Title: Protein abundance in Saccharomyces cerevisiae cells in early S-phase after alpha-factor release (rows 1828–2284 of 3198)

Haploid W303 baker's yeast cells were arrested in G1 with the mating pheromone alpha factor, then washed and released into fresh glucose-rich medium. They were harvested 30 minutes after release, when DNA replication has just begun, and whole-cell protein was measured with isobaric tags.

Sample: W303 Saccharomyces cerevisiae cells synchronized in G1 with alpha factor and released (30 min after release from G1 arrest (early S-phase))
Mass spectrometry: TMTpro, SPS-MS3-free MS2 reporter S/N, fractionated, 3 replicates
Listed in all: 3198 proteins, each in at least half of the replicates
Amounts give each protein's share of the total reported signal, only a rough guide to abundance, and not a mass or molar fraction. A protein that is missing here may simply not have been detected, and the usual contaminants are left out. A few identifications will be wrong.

rank	symbol	share (ppm)
1828	GCV1	43
1829	TMA108	43
1830	KEL1	43
1831	YDR415C	43
1832	CDC34	43
1833	CBK1	43
1834	VTI1	43
1835	PUF3	43
1836	SRY1	43
1837	OSH2	43
1838	GNP1	42
1839	SWA2	42
1840	SDS23	42
1841	UBP10	42
1842	RCK2	42
1843	MUP1	42
1844	NUP159	42
1845	GGA1	42
1846	YMR027W	42
1847	MYO3	42
1848	PXL1	42
1849	MRX9	42
1850	RIB5	41
1851	SRN2	41
1852	ARC40	41
1853	SCS7	41
1854	KRE33	41
1855	BOI2	41
1856	MSC7	41
1857	AIP1	41
1858	PRP43	41
1859	ASH1	41
1860	LCB1	41
1861	CAR1	41
1862	MDE1	41
1863	SNT1	41
1864	GLC7	41
1865	TPS3	41
1866	PRK1	41
1867	RPN10	41
1868	AHC1	41
1869	SSA3	40
1870	YFR006W	40
1871	RIX1	40
1872	MTR4	40
1873	RQC2	40
1874	SIC1	40
1875	THO2	40
1876	CUE1	40
1877	FRM2	40
1878	TY2B-DR3	40
1879	SSF1	40
1880	DCS1	40
1881	PEX14	40
1882	OST1	40
1883	YME1	40
1884	SEC11	40
1885	PMR1	39
1886	BEM1	39
1887	SWC4	39
1888	MYO2	39
1889	YAT2	39
1890	POS5	39
1891	TRL1	39
1892	SPL2	39
1893	MOT1	39
1894	SPT6	39
1895	ERG12	39
1896	MRPL7	39
1897	VMS1	39
1898	UTP9	39
1899	YOR296W	39
1900	YNL050C	39
1901	LIP5	38
1902	GCD2	38
1903	NOB1	38
1904	REP2	38
1905	ARE2	38
1906	CWH41	38
1907	RGI1	38
1908	TFB5	38
1909	TAF1	38
1910	CEF1	38
1911	IRA1	38
1912	KEX1	38
1913	TOA2	38
1914	IST3	38
1915	RIO2	38
1916	TED1	38
1917	SER3	38
1918	GTB1	38
1919	YLR407W	38
1920	KCS1	38
1921	DSF2	37
1922	HOT1	37
1923	ERG28	37
1924	CTR9	37
1925	CSM3	37
1926	STT3	37
1927	SKG6	37
1928	DDI1	37
1929	DTD1	37
1930	MSB1	37
1931	XPT1	37
1932	MTF1	36
1933	PUP3	36
1934	CNL1	36
1935	ENP2	36
1936	EMC1	36
1937	RRP8	36
1938	TLG2	36
1939	TSA2	36
1940	RPO31	36
1941	OPI10	36
1942	YML131W	36
1943	RET2	36
1944	PCS60	36
1945	RBG2	36
1946	CDC1	36
1947	PYC1	36
1948	SLM4	36
1949	RAD9	36
1950	SPE2	36
1951	INO80	36
1952	AIM46	36
1953	ARC18	36
1954	BOP3	35
1955	RSM26	35
1956	PUF4	35
1957	YJR056C	35
1958	TOA1	35
1959	DSD1	35
1960	CDD1	35
1961	YPS7	35
1962	LSM8	35
1963	YGR035C	35
1964	RPL13B	35
1965	USO1	35
1966	NOP14	35
1967	NGR1	35
1968	RIA1	35
1969	SEC2	35
1970	MRC1	35
1971	AMS1	35
1972	MRH4	35
1973	STE12	34
1974	DPH5	34
1975	SIL1	34
1976	RER1	34
1977	MGA1	34
1978	HFA1	34
1979	RNH1	34
1980	MET7	34
1981	SIN3	34
1982	RIF1	34
1983	SIA1	34
1984	KTR4	34
1985	SRP54	34
1986	YIL108W	34
1987	PHO13	34
1988	VCX1	34
1989	TPT1	34
1990	ERG25	34
1991	COX20	34
1992	SLO1	34
1993	MCM4	34
1994	HCA4	34
1995	UPF3	34
1996	ATP12	34
1997	SPC3	34
1998	PSP1	34
1999	VPS5	34
2000	URA8	34
2001	YOL057W	33
2002	NKP1	33
2003	NNR1	33
2004	UTP25	33
2005	DUS1	33
2006	FHL1	33
2007	RLF2	33
2008	EMP24	33
2009	RRP12	33
2010	NAN1	33
2011	COA1	33
2012	VIP1	33
2013	SUM1	33
2014	AKL1	33
2015	TOS7	33
2016	BTN2	33
2017	TOR1	33
2018	MET31	33
2019	PHO2	32
2020	KXD1	32
2021	PKC1	32
2022	FAR7	32
2023	YDR461C-A	32
2024	EHD3	32
2025	RTS1	32
2026	HSH155	32
2027	CDC21	32
2028	YOL036W	32
2029	YGR017W	32
2030	ARC19	32
2031	CIN5	32
2032	HIS5	31
2033	CDC53	31
2034	YET1	31
2035	FSH3	31
2036	ENA2	31
2037	EMW1	31
2038	YLH47	31
2039	SXM1	31
2040	NVJ2	31
2041	RPN6	31
2042	STU2	31
2043	CGI121	31
2044	FMP10	31
2045	ART10	31
2046	ISW1	31
2047	BAP3	31
2048	TEX1	31
2049	PPX1	30
2050	PMT2	30
2051	VPS20	30
2052	RGP1	30
2053	INA22	30
2054	GEP4	30
2055	ERP1	30
2056	MEH1	30
2057	RQT4	30
2058	ARD1	30
2059	SSQ1	30
2060	SLY1	30
2061	CDC31	30
2062	CDC39	29
2063	DOP1	29
2064	SKI6	29
2065	TRM9	29
2066	APM2	29
2067	VLD1	29
2068	GIP3	29
2069	VHS1	29
2070	RSC2	29
2071	YAP3	29
2072	VBA4	29
2073	ELP4	29
2074	PMU1	29
2075	GCD7	29
2076	AIM7	29
2077	DNM1	29
2078	GBP2	29
2079	DAS2	29
2080	TIP1	29
2081	RKR1	29
2082	MIT1	29
2083	HOG1	29
2084	LAS17	29
2085	RHO5	29
2086	HFD1	29
2087	PCH2	29
2088	CMP2	28
2089	CDC11	28
2090	SKT5	28
2091	SNT309	28
2092	ZTA1	28
2093	HEM3	28
2094	LCB2	28
2095	SCO1	28
2096	MFB1	28
2097	PDR15	28
2098	YOL098C	28
2099	EFM3	28
2100	IKI3	28
2101	WSC2	28
2102	SNC2	28
2103	HGH1	28
2104	PAM17	28
2105	GYP5	28
2106	ISA1	28
2107	SCH9	28
2108	TOF2	28
2109	SEC62	28
2110	ESC1	27
2111	PEP1	27
2112	REX2	27
2113	APA2	27
2114	PSH1	27
2115	KTR3	27
2116	NSG1	27
2117	YIM1	27
2118	YSF3	27
2119	ARP7	27
2120	EMC2	27
2121	GLO1	27
2122	FET5	27
2123	RTN2	27
2124	WHI2	27
2125	SKN7	27
2126	MIC60	27
2127	SEC66	27
2128	BEM2	26
2129	YNL115C	26
2130	PSE1	26
2131	EFM1	26
2132	LUC7	26
2133	PHO91	26
2134	MCX1	26
2135	SQT1	26
2136	UTP10	26
2137	JSN1	26
2138	RBA50	26
2139	TSL1	26
2140	OPI1	26
2141	SFB3	26
2142	VPS74	26
2143	RTS2	26
2144	GRX6	26
2145	TSR2	26
2146	VOA1	26
2147	THP2	26
2148	SKI2	25
2149	PMT3	25
2150	MED6	25
2151	RFC2	25
2152	CCR4	25
2153	SBH2	25
2154	YPD1	25
2155	NMD5	25
2156	SIT4	25
2157	CWC22	25
2158	RTC5	25
2159	CUP2	25
2160	RTR1	25
2161	TRR2	25
2162	NVJ1	25
2163	ERG2	25
2164	HNT2	25
2165	STE18	25
2166	LAA2	25
2167	COX26	25
2168	POP3	25
2169	ROT2	25
2170	MSW1	25
2171	SWS2	25
2172	RPL21A	25
2173	PPZ2	25
2174	MED2	25
2175	APN1	24
2176	YKR070W	24
2177	SEC72	24
2178	UBP1	24
2179	MSN5	24
2180	UTP4	24
2181	VPS71	24
2182	PTC5	24
2183	MIC27	24
2184	YOR1	24
2185	RRP4	24
2186	SRC1	24
2187	MEX67	24
2188	TVP18	24
2189	TYW1	24
2190	HCM1	24
2191	PBS2	24
2192	HRR25	24
2193	RGM1	24
2194	SAP1	24
2195	VAR1	24
2196	ISN1	24
2197	ATG29	23
2198	ARP9	23
2199	MHR1	23
2200	SUS1	23
2201	ELO2	23
2202	ZRT1	23
2203	LCB4	23
2204	BAP2	23
2205	PNP1	23
2206	HOC1	23
2207	RIB2	23
2208	OXP1	23
2209	ECM16	23
2210	PIS1	23
2211	JEM1	23
2212	CDC36	23
2213	SMC6	23
2214	INP52	23
2215	CKA2	23
2216	UTP20	23
2217	UBC8	23
2218	BMS1	23
2219	YKR018C	22
2220	AST1	22
2221	GLG2	22
2222	ATG19	22
2223	PRM15	22
2224	NOP9	22
2225	MIG2	22
2226	YML002W	22
2227	YDL086W	22
2228	MON2	22
2229	POP7	22
2230	IQG1	22
2231	MSI1	22
2232	GCD10	22
2233	HEM14	22
2234	VMA22	22
2235	MBP1	22
2236	RXT3	22
2237	TLG1	22
2238	GRX8	22
2239	STP1	22
2240	AGP1	22
2241	NOC3	22
2242	POL1	22
2243	PHO85	22
2244	PTR2	22
2245	IML2	22
2246	EPS1	22
2247	MSS51	22
2248	FAT1	22
2249	RNH202	21
2250	ANB1	21
2251	GPM2	21
2252	CSM1	21
2253	SEC1	21
2254	PTA1	21
2255	BOS1	21
2256	VAM7	21
2257	DBP10	21
2258	LST8	21
2259	SDH3	21
2260	OPT2	21
2261	DIP5	21
2262	ADI1	21
2263	TRP4	21
2264	DAD1	21
2265	FLC2	21
2266	CMR3	21
2267	MNN1	21
2268	HXT8	21
2269	VAC7	21
2270	RCF1	21
2271	SER2	21
2272	MUD2	21
2273	TIM21	21
2274	SUR7	20
2275	YBR053C	20
2276	RRP6	20
2277	CSR1	20
2278	SRB2	20
2279	ARL3	20
2280	UBC6	20
2281	HEL2	20
2282	DBP9	20
2283	KAR3	20
2284	RUD3	20